## SERPINC1, Antithrombin-III, Equus caballus

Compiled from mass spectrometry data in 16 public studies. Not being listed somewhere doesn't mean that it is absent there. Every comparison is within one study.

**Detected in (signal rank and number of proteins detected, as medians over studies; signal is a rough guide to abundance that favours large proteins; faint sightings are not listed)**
- blood serum | no. 3 of 20 (1 study)
- uterine fluid | no. 16 of 360 (1 study)
- common digital extensor tendon | no. 58 of 3800 (1 study)
- deep digital flexor tendon | no. 65 of 3900 (1 study)
- superficial digital flexor tendon | no. 73 of 4600 (1 study)
- left atrium | no. 65 of 3100 (3 studies, 45 to 130)
- right atrium | no. 98 of 3900 (2 studies, 69 to 130)
- blood plasma | no. 18 of 110 (2 studies, 17 to 20)
- peritoneal fluid | no. 23 of 100 (1 study)
- right ventricle | no. 160 of 4600 (1 study)
- dental pulp | no. 89 of 880 (1 study)
- left ventricle | no. 250 of 3600 (2 studies, 200 to 300)
- synovial fluid | no. 90 of 420 (2 studies, 14 to 170)
- articular cartilage | no. 270 of 3000 (1 study)
- endometrium | no. 230 of 2000 (1 study)
- seminal plasma | no. 250 of 550 (1 study)
- myofibroblasts | no. 1600 of 3200 (1 study)

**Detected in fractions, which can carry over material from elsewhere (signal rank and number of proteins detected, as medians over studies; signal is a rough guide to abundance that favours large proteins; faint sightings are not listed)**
- blood plasma, depleted of abundant proteins | no. 15 of 930 (1 study)